Title: Rbm14 (RNA-binding protein 14), Mus musculus (entries 1 to 217 of 435)

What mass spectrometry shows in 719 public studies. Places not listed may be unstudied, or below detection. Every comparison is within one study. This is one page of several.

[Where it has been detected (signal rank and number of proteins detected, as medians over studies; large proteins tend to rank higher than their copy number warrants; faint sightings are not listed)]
* B cells [no. 230 of 6000 (3 studies, 140 to 720)]
* activated CD4+ T cells [no. 230 of 4600 (2 studies, 200 to 260)]
* kidney medullary cells [no. 220 of 4200 (1 study)]
* spleen B cells [no. 260 of 5900 (2 studies)]
* bone marrow inflammatory monocytes [no. 280 of 6700 (1 study)]
* induced regulatory T cells [no. 230 of 3800 (1 study)]
* activated B cells [no. 370 of 7800 (2 studies, 310 to 430)]
* T cells [no. 300 of 5100 (4 studies, 260 to 700)]
* posterior presomitic mesoderm [no. 370 of 7400 (1 study)]
* MH22a cells [no. 350 of 6300 (1 study)]
* naive CD4+ T cells [no. 270 of 3500 (4 studies, 100 to 410)]
* hepatoma cells [no. 420 of 8600 (1 study)]
* round spermatids [no. 360 of 6100 (2 studies, 250 to 480)]
* bone marrow pro/pre-B cells [no. 300 of 4200 (1 study)]
* type II pneumocytes [no. 200 of 1600 (1 study)]
* mIMCD-3 cells [no. 360 of 5100 (2 studies, 350 to 360)]
* somites [no. 440 of 7500 (1 study)]
* pancreatic cancer organoids [no. 360 of 5100 (1 study)]
* spinal cord stem cell cultures [no. 360 of 4900 (1 study)]
* anterior presomitic mesoderm [no. 450 of 7500 (1 study)]
* spermatocytes [no. 440 of 7000 (1 study)]
* J774A.1 cells [no. 410 of 5900 (1 study)]
* head [no. 430 of 5800 (1 study)]
* colon epithelium (Mus musculus with Citrobacter rodentium) [no. 460 of 6300 (1 study)]
* cecal submucosal edema [no. 260 of 2100 (1 study)]
* BMA3.1A7 cells [no. 440 of 5500 (1 study)]
* CGR8 cells [no. 470 of 6000 (1 study)]
* neural stem cells [no. 360 of 3600 (4 studies, 170 to 1500)]
* spermatogonia [no. 480 of 5900 (2 studies, 460 to 500)]
* CD4+ T cells [no. 490 of 6100 (9 studies, middle half 320 to 560)]
* Hoxb8-FL cells [no. 330 of 2600 (1 study)]
* neocortex [no. 460 of 5100 (1 study)]
* E0771 cells [no. 510 of 6000 (1 study)]
* cortical neurons (Mus musculus with West Nile virus) [no. 460 of 4800 (1 study)]
* RIL-175 cells [no. 290 of 1900 (1 study)]
* CD8+ T cells [no. 530 of 6500 (15 studies, middle half 430 to 750)]
* cortical thymic epithelial cells [no. 370 of 2900 (1 study)]
* ML-1 cells [no. 570 of 7000 (1 study)]
* Neuro-2a cells [no. 500 of 5200 (4 studies, 330 to 650)]
* lymph node T cells [no. 580 of 7000 (1 study)]
* forebrain excitatory neurons [no. 480 of 4700 (1 study)]
* cortical cultures [no. 230 of 1100 (1 study)]
* alveolar type 2 cells [no. 430 of 3700 (1 study)]
* leukemia stem cells [no. 550 of 6100 (2 studies, 460 to 640)]
* frontal cortex [no. 520 of 5400 (2 studies, 140 to 900)]
* lung tumor [no. 500 of 5000 (2 studies, 310 to 700)]
* Th17 cells [no. 490 of 4600 (2 studies, 400 to 580)]
* skin fibroblasts [no. 530 of 5400 (1 study)]
* naive CD8+ T cells [no. 500 of 4700 (2 studies, 250 to 740)]
* splenic CD4+ T cells [no. 300 of 1700 (1 study)]
* hematopoietic progenitor cells [no. 590 of 6600 (1 study)]
* marginal zone B cells [no. 520 of 4900 (1 study)]
* spleen T cells [no. 430 of 3300 (1 study)]
* thymus [no. 660 of 7900 (2 studies, 430 to 890)]
* splenic marginal zone B cells [no. 520 of 4900 (1 study)]
* fibroblasts [no. 600 of 6400 (2 studies, 590 to 620)]
* retinal progenitor cells [no. 520 of 4700 (1 study)]
* cytotoxic T cells [no. 620 of 6600 (5 studies, 520 to 810)]
* EpH4 cells [no. 340 of 1800 (1 study)]
* tail tendon [no. 380 of 2300 (1 study)]
* glomeruli [no. 780 of 9700 (1 study)]
* spinal cord neural stem cells [no. 580 of 5400 (1 study)]
* B16-F10 cells [no. 680 of 7400 (1 study)]
* cortical GFP-negative cells [no. 500 of 3900 (2 studies, 83 to 920)]
* blastocyst [no. 530 of 4300 (4 studies, 380 to 740)]
* Pfa1 cells [no. 510 of 4100 (1 study)]
* inhibitory forebrain neurons [no. 500 of 3800 (1 study)]
* immortalized bone marrow-derived macrophages [no. 550 of 4400 (5 studies, 310 to 730)]
* Y1 cells [no. 480 of 3400 (1 study)]
* bone marrow monocytes [no. 540 of 4100 (1 study)]
* ileum [no. 660 of 6100 (1 study)]
* small cell lung cancer cells [no. 640 of 5700 (1 study)]
* hematopoietic stem cells [no. 330 of 1500 (3 studies, 260 to 900)]
* cortical neurons [no. 610 of 5200 (8 studies, middle half 420 to 970)]
* IMG microglial cells [no. 750 of 7700 (2 studies, 700 to 790)]
* hepatocellular carcinoma tumor [no. 280 of 1100 (1 study)]
* primary myoblasts [no. 610 of 5000 (2 studies, 400 to 810)]
* retina [no. 480 of 3100 (15 studies, middle half 390 to 870)]
* distal colon [no. 670 of 6000 (1 study)]
* proximal colon [no. 660 of 5900 (1 study)]
* liver sinusoidal endothelial cells [no. 700 of 6500 (1 study)]
* gastruloids [no. 620 of 5000 (1 study)]
* Th2 cells [no. 740 of 7200 (2 studies, 350 to 1100)]
* ovary [no. 730 of 6900 (2 studies, 630 to 830)]
* colon (Mus musculus with Citrobacter rodentium) [no. 610 of 4700 (1 study)]
* AML12 cells [no. 570 of 4100 (3 studies, 530 to 1000)]
* pancreatic epithelial cells [no. 660 of 5400 (1 study)]
* LM3 cells [no. 680 of 5800 (1 study)]
* LLC cells [no. 670 of 5500 (1 study)]
* lineage-negative bone marrow cells [no. 580 of 4000 (1 study)]
* cancer-associated fibroblasts [no. 680 of 5500 (1 study)]
* intestinal organoids [no. 620 of 4600 (3 studies, 540 to 1400)]
* MutuDC cells [no. 760 of 6400 (1 study)]
* embryonic stem cells [no. 680 of 4900 (26 studies, middle half 470 to 870)]
* preMegE bone marrow progenitors [no. 630 of 4200 (1 study)]
* neural retina [no. 770 of 6200 (2 studies, 620 to 920)]
* natural killer cells [no. 660 of 4600 (2 studies, 610 to 710)]
* blood progenitor cells [no. 890 of 8300 (1 study)]
* cerebral microvessels [no. 470 of 2300 (1 study)]
* primary neurons [no. 950 of 9200 (1 study)]
* neural progenitor cells [no. 680 of 4600 (2 studies, 420 to 940)]
* Ba/F3 cells [no. 700 of 4900 (3 studies, 510 to 1200)]
* AML cells [no. 770 of 5600 (1 study)]
* TtT/GF cells [no. 460 of 2000 (1 study)]
* activated splenocytes [no. 740 of 5000 (1 study)]
* intestinal epithelial cells [no. 890 of 7300 (1 study)]
* pluripotent stem cells [no. 890 of 7000 (1 study)]
* peritoneal macrophages [no. 880 of 6800 (1 study)]
* iKras PDAC cells [no. 770 of 5100 (1 study)]
* NIH-3T3 cells [no. 760 of 4900 (7 studies, 520 to 1100)]
* liver endothelial cells [no. 700 of 4100 (1 study)]
* spinal cord macrophages [no. 1000 of 8400 (1 study)]
* mammary tumor cells [no. 580 of 2800 (2 studies, 450 to 710)]
* podocytes [no. 820 of 5500 (2 studies, 470 to 1200)]
* NCU10K cells [no. 670 of 3600 (1 study)]
* Paneth cells (Mus musculus with Salmonella enterica) [no. 750 of 4600 (1 study)]
* macrophages [no. 830 of 5500 (2 studies, 660 to 1000)]
* immortalized macrophages [no. 670 of 3400 (2 studies, 520 to 810)]
* preCFU-E bone marrow progenitors [no. 760 of 4400 (1 study)]
* rod photoreceptors [no. 370 of 1100 (1 study)]
* MEF cells [no. 820 of 5100 (1 study)]
* blood basophils [no. 700 of 3700 (1 study)]
* embryo head [no. 990 of 7400 (1 study)]
* testis [no. 830 of 5200 (9 studies, middle half 440 to 1400)]
* olfactory bulb [no. 700 of 3600 (3 studies, 540 to 1000)]
* muscle satellite cells [no. 600 of 2700 (1 study)]
* glomerular endothelial cells [no. 740 of 4000 (1 study)]
* Paneth cells [no. 790 of 4600 (1 study)]
* CT26 cells [no. 540 of 2100 (1 study)]
* CLU177 cells [no. 760 of 4100 (1 study)]
* RAW264.7 cells [no. 840 of 5100 (4 studies, 480 to 1000)]
* thalamus [no. 1100 of 8800 (1 study)]
* B16 cells [no. 890 of 5600 (1 study)]
* bone marrow neutrophils [no. 760 of 4000 (3 studies, 670 to 910)]
* lung adenocarcinoma cells [no. 900 of 5500 (1 study)]
* peritoneal exudate cells [no. 840 of 4700 (1 study)]
* Pfa1 embryonic fibroblasts [no. 530 of 1900 (1 study)]
* cultured microglia [no. 1000 of 7000 (1 study)]
* embryonic cerebral cortex [no. 960 of 6200 (2 studies, 950 to 960)]
* sublingual gland [no. 760 of 3900 (1 study)]
* NSC-34 cells [no. 990 of 6300 (1 study)]
* embryonic fibroblasts [no. 860 of 4800 (26 studies, middle half 680 to 1100)]
* skin [no. 930 of 5500 (2 studies, 480 to 1400)]
* bEnd.3 cells [no. 920 of 5300 (2 studies, 890 to 940)]
* muscle stem cells [no. 960 of 5900 (2 studies, 750 to 1200)]
* BV-2 cells [no. 980 of 6000 (5 studies, 850 to 1400)]
* T-cell blasts [no. 810 of 4100 (1 study)]
* spleen [no. 1000 of 6300 (12 studies, middle half 920 to 1300)]
* forebrain [no. 1100 of 7600 (1 study)]
* dendritic cells [no. 300 of 560 (1 study)]
* colon crypt stem cells [no. 520 of 1600 (1 study)]
* microglia [no. 970 of 5600 (10 studies, middle half 350 to 1300)]
* lung tumor-derived cells [no. 560 of 1800 (1 study)]
* osteoclasts [no. 770 of 3400 (1 study)]
* reprogrammed hepatocytes [no. 820 of 3800 (1 study)]
* dentate gyrus granule cell layer [no. 810 of 3700 (1 study)]
* pre-B cells [no. 730 of 3000 (2 studies, 620 to 840)]
* cardiac outflow tract [no. 1100 of 6200 (1 study)]
* lung fibroblasts [no. 1200 of 7100 (1 study)]
* heart endothelial cells [no. 400 of 820 (1 study)]
* γδT17 cells [no. 1100 of 6100 (1 study)]
* neuroblastoma tumor [no. 1300 of 8200 (2 studies, 1000 to 1500)]
* intestine [no. 1200 of 7600 (3 studies, 560 to 1300)]
* cecum [no. 910 of 4200 (1 study)]
* colon epithelial cells [no. 970 of 4700 (5 studies, 560 to 1000)]
* intestinal crypts [no. 870 of 3800 (2 studies, 680 to 1100)]
* blood myeloid cells [no. 1100 of 6000 (1 study)]
* peritoneal mast cells [no. 980 of 4700 (1 study)]
* C2C12 cells [no. 1100 of 6100 (2 studies, 950 to 1300)]
* cortical astrocytes [no. 1200 of 6500 (1 study)]
* tenocytes [no. 1200 of 6200 (1 study)]
* hepatocytes [no. 1100 of 5300 (4 studies, 950 to 1400)]
* femur [no. 1200 of 6200 (1 study)]
* glomerulus [no. 960 of 4200 (5 studies, 460 to 1500)]
* back skin [no. 900 of 3600 (1 study)]
* MIN6 cells [no. 1100 of 5600 (2 studies, 870 to 1400)]
* lung endothelial cells [no. 450 of 900 (1 study)]
* kidney glomerulus [no. 1400 of 8800 (1 study)]
* cerebellum [no. 920 of 3500 (12 studies, middle half 730 to 1100)]
* cone photoreceptors [no. 520 of 1100 (1 study)]
* splenic red pulp macrophages [no. 1300 of 6400 (1 study)]
* colon absorptive progenitor cells [no. 640 of 1600 (1 study)]
* morula [no. 910 of 3300 (3 studies, 900 to 1200)]
* colon tuft cells [no. 460 of 830 (1 study)]
* pelvis [no. 1200 of 6100 (1 study)]
* mesangial cells [no. 940 of 3500 (1 study)]
* kidney tubules [no. 1200 of 6100 (2 studies, 1200 to 1300)]
* paw skin [no. 1400 of 6900 (2 studies, 1300 to 1400)]
* prefrontal cortex [no. 1200 of 5600 (4 studies, 830 to 2000)]
* colon secretory progenitor cells [no. 550 of 1100 (1 study)]
* embryo [no. 1200 of 5400 (2 studies, 500 to 1900)]
* bone marrow-derived macrophages [no. 1100 of 4300 (12 studies, middle half 760 to 1300)]
* lung [no. 1300 of 5800 (17 studies, middle half 900 to 2100)]
* bone marrow stromal cells [no. 470 of 800 (1 study)]
* activated T cells [no. 810 of 2300 (1 study)]
* dentate gyrus [no. 1000 of 3800 (2 studies, 900 to 1200)]
* nucleus pulposus [no. 1100 of 4300 (1 study)]
* astrocytes [no. 1400 of 6800 (2 studies, 1000 to 1800)]
* lymph node fibroblastic reticular cells [no. 900 of 2800 (1 study)]
* pancreatic islets [no. 1300 of 5900 (5 studies, 990 to 1600)]
* calvaria [no. 1200 of 4600 (1 study)]
* forearm bone [no. 1400 of 6400 (1 study)]
* N9 microglia [no. 1400 of 6300 (1 study)]
* oocytes [no. 1100 of 3600 (3 studies, 940 to 2000)]
* gastric epithelial cells [no. 1200 of 4400 (1 study)]
* pancreas [no. 1500 of 7400 (2 studies, 810 to 2300)]
* skeletal muscle endothelial cells [no. 510 of 810 (1 study)]
* pancreatic cancer cells [no. 1500 of 7100 (1 study)]
* sperm [no. 1200 of 4600 (2 studies, 770 to 1700)]
* fetal liver HSPCs [no. 1100 of 3800 (1 study)]
* cortical projection neurons [no. 710 of 1400 (1 study)]
* hippocampal neurons [no. 1600 of 7300 (2 studies, 1400 to 1800)]
* small intestine epithelium [no. 1200 of 4200 (2 studies, 640 to 1800)]
* 3T3-L1 adipocytes [no. 1000 of 3000 (1 study)]
* pulmonary artery smooth muscle cells [no. 900 of 2200 (1 study)]
* Hoxb8 progenitor cells [no. 1300 of 4800 (1 study)]
* submandibular gland [no. 1200 of 3900 (1 study)]